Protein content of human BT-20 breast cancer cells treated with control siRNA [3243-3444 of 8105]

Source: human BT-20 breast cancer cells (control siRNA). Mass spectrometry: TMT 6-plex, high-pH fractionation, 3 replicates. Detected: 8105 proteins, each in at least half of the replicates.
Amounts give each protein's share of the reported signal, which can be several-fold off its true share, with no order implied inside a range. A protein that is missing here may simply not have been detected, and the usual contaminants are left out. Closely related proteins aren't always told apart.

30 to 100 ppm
Peroxisomal acyl-coenzyme A oxidase 3 (ACOX3)
Aminoacylase-1 (ACY1)
Disintegrin and metalloproteinase domain-containing protein 15 (ADAM15)
Aftiphilin (AFTPH)
Axin interactor, dorsalization-associated protein (AIDA)
Allograft inflammatory factor 1-like (AIF1L)
Ankyrin repeat domain-containing protein 11 (ANKRD11)
Ankyrin repeat domain-containing protein 17 (ANKRD17)
Serine/threonine-protein phosphatase 6 regulatory ankyrin repeat subunit A (ANKRD28)
ADP-ribosylation factor GTPase-activating protein 3 (ARFGAP3)
Beta-arrestin-1 (ARRB1)
Activating transcription factor 7-interacting protein 1 (ATF7IP)
Autophagy protein 5 (ATG5)
Autophagy-related protein 9A (ATG9A)
Renin receptor (ATP6AP2)
Beta-1,3-glucosyltransferase (B3GLCT)
Bcl-2-like protein 13 (BCL2L13)
Bisphosphoglycerate mutase (BPGM)
Bromodomain-containing protein 1 (BRD1)
B box and SPRY domain-containing protein (BSPRY)
Transcription factor BTF3 homolog 4 (BTF3L4)
Calpain-7 (CAPN7)
Histone-arginine methyltransferase CARM1 (CARM1)
Caspase-6 (CASP6)
Lymphocyte function-associated antigen 3 (CD58)
Cell division cycle protein 16 homolog (CDC16)
Centromere-associated protein E (CENPE)
Centrosome-associated protein CEP250 (CEP250)
Centrosomal protein of 97 kDa (CEP97)
Chromodomain-helicase-DNA-binding protein 9 (CHD9)
Charged multivesicular body protein 2b (CHMP2B)
Charged multivesicular body protein 3 (CHMP3)
Charged multivesicular body protein 6 (CHMP6)
Calcium and integrin-binding protein 1 (CIB1)
Conserved oligomeric Golgi complex subunit 7 (COG7)
Cleavage and polyadenylation specificity factor subunit 4 (CPSF4)
Pro-cathepsin H (CTSH)
Spliceosome-associated protein CWC27 homolog (CWC27)
Diacylglycerol lipase-beta (DAGLB)
Protein DDI1 homolog 2 (DDI2)
DNA fragmentation factor subunit alpha (DFFA)
7-dehydrocholesterol reductase (DHCR7)
Disco-interacting protein 2 homolog A (DIP2A)
DnaJ homolog subfamily C member 25 (DNAJC25)
Deoxynucleotidyltransferase terminal-interacting protein 1 (DNTTIP1)
Translation initiation factor eIF2B subunit alpha (EIF2B1)
RNA polymerase II elongation factor ELL (ELL)
Echinoderm microtubule associated protein like 3, isoform CRA_e (EML3)
Epsin-2 (EPN2)
DNA excision repair protein ERCC-6 (ERCC6)
Serine protease FAM111A (FAM111A)
Protein FAM91A1 (FAM91A1)
F-box only protein 3 (FBXO3)
F-BAR domain only protein 2 (FCHO2)
L-fucose kinase (FCSK)
Mitochondrial fission 1 protein (FIS1)
Focadhesin (FOCAD)
Tissue alpha-L-fucosidase (FUCA1)
Alpha-(1,6)-fucosyltransferase (FUT8)
Glycine cleavage system H protein, mitochondrial (GCSH)
Guanine nucleotide-binding protein G(I)/G(S)/G(O) subunit gamma-5 (GNG5)
N-acetylglucosamine-1-phosphotransferase subunits alpha/beta (GNPTAB)
G patch domain-containing protein 4 (GPATCH4)
G protein pathway suppressor 2 (GPS2)
Transcription initiation factor IIE subunit beta (GTF2E2)
Protein deacetylase HDAC6 (HDAC6)
HEAT repeat-containing protein 5A (HEATR5A)
Heat shock-related 70 kDa protein 2 (HSPA2)
Integrator complex subunit 12 (INTS12)
IQ motif and SEC7 domain-containing protein 1 (IQSEC1)
Isovaleryl-CoA dehydrogenase, mitochondrial (IVD)
Jupiter microtubule associated homolog 1 (JPT1)
Dyslexia-associated protein KIAA0319-like protein (KIAA0319L)
Kinesin light chain 4 (KLC4)
GTPase KRas (KRAS)
Kynurenine--oxoglutarate transaminase 3 (KYAT3)
Acyl-protein thioesterase 1 (LYPLA1)
Amine oxidase [flavin-containing] A (MAOA)
Mitogen-activated protein kinase kinase kinase 20 (MAP3K20)
Mitogen-activated protein kinase kinase kinase kinase 5 (MAP4K5)
Mitogen-activated protein kinase 3 (MAPK3)
MAP kinase-activated protein kinase 2 (MAPKAPK2)
Methionine--tRNA ligase, mitochondrial (MARS2)
Mediator of RNA polymerase II transcription subunit 17 (MED17)
Protein MEMO1 (MEMO1)
Menin (MEN1)
Methyltransferase-like protein 7A (METTL7A)
Calcium uptake protein 1, mitochondrial (MICU1)
DNA mismatch repair protein Mlh1 (MLH1)
Protein ENL (MLLT1)
Adenylyltransferase and sulfurtransferase MOCS3 (MOCS3)
Mortality factor 4-like protein 1 (MORF4L1)
Motile sperm domain-containing protein 2 (MOSPD2)
Multiple PDZ domain protein (MPDZ)
Myelin protein zero-like protein 1 (MPZL1)
Large ribosomal subunit protein bL21m (MRPL21)
Large ribosomal subunit protein uL4m (MRPL4)
Small ribosomal subunit protein bS21m (MRPS21)
DNA mismatch repair protein Msh3 (MSH3)
Metallothionein-1G (MT1G)
Transcription termination factor 3, mitochondrial (MTERF3)
Myotubularin (MTM1)
Metaxin-2 (MTX2)
Nucleus accumbens-associated protein 1 (NACC1)
Nuclear receptor coactivator 6 (NCOA6)
Nucleoporin NDC1 (NDC1)
NADH dehydrogenase [ubiquinone] 1 alpha subcomplex subunit 7 (NDUFA7)
Nuclear factor of activated T-cells 5 (NFAT5)
Nuclear factor 1 A-type (NFIA)
Nuclear factor NF-kappa-B p105 subunit (NFKB1)
Nuclear factor related to kappa-B-binding protein (NFRKB)
NFU1 iron-sulfur cluster scaffold homolog, mitochondrial (NFU1)
NHL repeat-containing protein 3 (NHLRC3)
Polynucleotide 5'-hydroxyl-kinase NOL9 (NOL9)
Neuroplastin (NPTN)
5'-nucleotidase domain-containing protein 3 (NT5DC3)
NEDD8 ultimate buster 1 (NUB1)
Iron-sulfur cluster transfer protein NUBPL (NUBPL)
Nucleoporin p58/p45 (NUP58)
Prolyl 3-hydroxylase OGFOD1 (OGFOD1)
Optineurin (OPTN)
Oxidation resistance protein 1 (OXR1)
Phosphofurin acidic cluster sorting protein 1 (PACS1)
Serine/threonine-protein kinase PAK 1 (PAK1)
Pterin-4-alpha-carbinolamine dehydratase (PCBD1)
Protein disulfide-isomerase A5 (PDIA5)
Membrane-associated progesterone receptor component 2 (PGRMC2)
Lysine-specific demethylase PHF2 (PHF2)
Phosphatidylinositol 4-phosphate 3-kinase C2 domain-containing subunit beta (PIK3C2B)
Phosphatidylinositol 3-kinase regulatory subunit alpha (PIK3R1)
Phosphatidylinositol 3-kinase regulatory subunit beta (PIK3R2)
Phosphatidylinositol 4-phosphate 5-kinase type-1 alpha (PIP5K1A)
Serine/threonine-protein kinase N1 (PKN1)
Plexin-B3 (PLXNB3)
DNA polymerase (POLA1)
DNA-directed RNA polymerase II subunit RPB3 (POLR2C)
DNA-directed RNA polymerases I, II, and III subunit RPABC3 (POLR2H)
Peptidyl-prolyl cis-trans isomerase (PPIL3)
Protein phosphatase 1B (PPM1B)
Prolyl endopeptidase-like (PREPL)
Receptor-type tyrosine-protein phosphatase kappa (PTPRK)
Pseudouridylate synthase 7 homolog (PUS7)
Nicotinate-nucleotide pyrophosphorylase [carboxylating] (QPRT)
Ras-related protein Rap-2c (RAP2C)
Ras GTPase-activating protein nGAP (RASAL2)
RNA-binding motif protein, X-linked 2 (RBMX2)
ATP-dependent DNA helicase Q5 (RECQL5)
Mitochondrial Rho GTPase 2 (RHOT2)
RING1 and YY1-binding protein (RYBP)
SH3 domain-containing protein 19 (SH3D19)
SH3 domain-containing kinase-binding protein 1 (SH3KBP1)
Paired amphipathic helix protein Sin3b (SIN3B)
Telomerase-binding protein EST1A (SMG6)
Nonsense-mediated mRNA decay factor SMG8 (SMG8)
Sphingomyelin phosphodiesterase 2 (SMPD2)
Ankyrin repeat domain-containing protein SOWAHC (SOWAHC)
Kinetochore protein Spc24 (SPC24)
CMP-N-acetylneuraminate-beta-galactosamide-alpha-2,3-sialyltransferase 1 (ST3GAL1)
Signal transducing adapter molecule 2 (STAM2)
Starch-binding domain-containing protein 1 (STBD1)
Metalloreductase STEAP3 (STEAP3)
Serine/threonine-protein kinase 38 (STK38)
Striatin-4 (STRN4)
TBC1 domain family member 1 (TBC1D1)
TBC1 domain family member 10B (TBC1D10B)
Telomeric repeat-binding factor 2 (TERF2)
Protein-glutamine gamma-glutamyltransferase 2 (TGM2)
Transmembrane emp24 domain-containing protein 1 (TMED1)
Putative divalent cation/proton antiporter TMEM165 (TMEM165)
Trimethyllysine dioxygenase, mitochondrial (TMLHE)
Tropomodulin-1 (TMOD1)
Trinucleotide repeat-containing gene 18 protein (TNRC18)
Torsin-3A (TOR3A)
Quinone oxidoreductase PIG3 (TP53I3)
TSC22 domain family protein 1 (TSC22D1)
Testis-specific Y-encoded-like protein 5 (TSPYL5)
Tetratricopeptide repeat protein 13 (TTC13)
Tubulin beta-3 chain (TUBB3)
Thymidine phosphorylase (TYMP)
S-adenosyl-L-methionine-dependent tRNA 4-demethylwyosine synthase TYW1 (TYW1)
Ubiquitin-conjugating enzyme E2 C (UBE2C)
E3 ubiquitin-protein ligase UBR1 (UBR1)
UBX domain-containing protein 1 (UBXN1)
UDP-glucose:glycoprotein glucosyltransferase 2 (UGGT2)
Ubiquinol-cytochrome c reductase complex assembly factor 1 (UQCC1)
Ubiquinol-cytochrome c reductase complex assembly factor 2 (UQCC2)
Cytochrome b-c1 complex subunit 8 (UQCRQ)
Ubiquitin carboxyl-terminal hydrolase 19 (USP19)
Ubiquitin carboxyl-terminal hydrolase 4 (USP4)
Something about silencing protein 10 (UTP3)
Vacuolar protein sorting-associated protein 16 homolog (VPS16)
Vacuolar protein sorting-associated protein 33A (VPS33A)
Wings apart-like protein homolog (WAPL)
WD repeat and FYVE domain-containing protein 1 (WDFY1)
WD repeat-containing protein 47 (WDR47)
Y-box-binding protein 3 (YBX3)
Protein YIPF3 (YIPF3)
3'-5' RNA helicase YTHDC2 (YTHDC2)
YTH domain-containing family protein 3 (YTHDF3)
Zinc finger and BTB domain-containing protein 21 (ZBTB21)
Zinc fingers and homeoboxes protein 2 (ZHX2)
Zinc finger protein 280C (ZNF280C)